**Map1lc3a – Microtubule-associated protein 1 light chain 3 alpha, Rattus norvegicus [Q6XVN8]**

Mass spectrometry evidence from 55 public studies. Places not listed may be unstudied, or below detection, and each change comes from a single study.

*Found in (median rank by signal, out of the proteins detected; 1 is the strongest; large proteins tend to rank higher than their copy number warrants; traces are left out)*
• cerebral cortex  #210 of 3900 (1 study)
• cortical neurons  #300 of 4700 (1 study)
• medial prefrontal cortex  #380 of 4500 (1 study)
• INS-1E cells  #680 of 10000 (1 study)
• spinal cord  #540 of 6200 (3 studies, 170 to 1100)
• medial amygdala  #460 of 4500 (1 study)
• brain  #410 of 3000 (8 studies, middle half 280 to 610)
• cerebellum molecular layer  #590 of 5100 (1 study)
• cerebellar white matter  #650 of 4900 (1 study)
• neocortex  #550 of 3300 (1 study)
• hippocampus  #720 of 4000 (9 studies, middle half 590 to 840)
• nucleus accumbens  #1000 of 5900 (2 studies, 500 to 1600)
• visual cortex  #820 of 1900 (1 study)
• bone marrow mesenchymal stromal cells  #1600 of 7300 (1 study)
• spinal dorsal horn  #800 of 1700 (1 study)
• left ventricle  #1400 of 5400 (1 study)
• heart  #1300 of 4100 (8 studies, middle half 1100 to 2300)
• frontal cortex  #1600 of 5800 (2 studies, 130 to 3000)
• right atrium  #1600 of 5700 (1 study)
• skeletal muscle  #950 of 1700 (1 study)
• heart left ventricle  #1400 of 3900 (1 study)
• left atrium  #1700 of 5600 (1 study)
• cardiomyocytes  #1600 of 4700 (2 studies, 880 to 2300)
• spleen  #1200 of 2600 (1 study)
• right ventricle  #1800 of 5300 (1 study)
• NR8383 cells  #1900 of 6000 (1 study)
• lung  #2000 of 6400 (2 studies, 1100 to 2900)
• heart ventricle  #1200 of 2100 (1 study)
• INS-1 cells  #1900 of 5000 (1 study)
• kidney  #2200 of 5400 (2 studies, 1700 to 2800)
• PC12 cells  #1900 of 3700 (2 studies, 1800 to 2000)
• lateral septum  #2400 of 3800 (1 study)
• neurointermediate lobe of pituitary  #3900 of 7400 (2 studies, 3700 to 4100)

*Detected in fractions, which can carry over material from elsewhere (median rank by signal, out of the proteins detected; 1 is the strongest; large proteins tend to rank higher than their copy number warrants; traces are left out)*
• INS-1E cells, cytoplasm  #400 of 6800 (1 study)
• brain, synaptic vesicles  #280 of 3200 (1 study)
• INS-1E cells, membranes  #930 of 9300 (1 study)
• INS-1E cells, nucleus  #1600 of 9300 (1 study)
• hippocampus, synaptoneurosomes  #1100 of 3800 (1 study)

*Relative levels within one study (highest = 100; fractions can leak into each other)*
• brain 100, heart 9, testis 8, skeletal muscle 5, down to liver 2
• fractions of INS-1E cells: cytoplasm 100, whole 37, membranes 27, nucleus 17

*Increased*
• angiotumoroids of primary rat breast tumor cells co-cultured with adipose-derived microvascular fragments in low-attachment culture vs spheroids of rat adipose-derived microvascular fragments grown in low-attachment culture; angiotumoroid (tumor cells plus microvascular fragments) vs microvascular fragment spheroid: 1.8x (n=4)

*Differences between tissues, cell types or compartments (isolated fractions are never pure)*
• Rattus norvegicus brain; synaptic vesicle fraction vs synaptosome fraction: 1.8x lower (n=3)
• Rattus norvegicus; brain vs liver: quantified only in brain (n=3)
• Rattus norvegicus INS-1E cells; cytoplasm vs total lysate: 1.7x higher (n=3)
• Rattus norvegicus INS-1E cells; membrane fraction vs total lysate: 1.7x lower (n=3)
• Rattus norvegicus INS-1E cells; nucleus vs total lysate: 2.3x lower (n=3)
• Rattus norvegicus; liver vs brain: 68x lower (n=8, technical repeats)